## MGAL_10B043663 – V-type proton ATPase subunit C, Mytilus galloprovincialis [A0A8B6F4X5]

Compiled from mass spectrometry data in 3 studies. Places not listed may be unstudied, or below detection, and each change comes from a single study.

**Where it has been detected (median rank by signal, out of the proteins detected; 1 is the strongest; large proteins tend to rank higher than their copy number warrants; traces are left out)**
- hemocytes [rank 460 of 1100 (1 study)]
- oocytes [rank 1500 of 2700 (1 study)]
- gill [rank 1900 of 3600 (1 study)]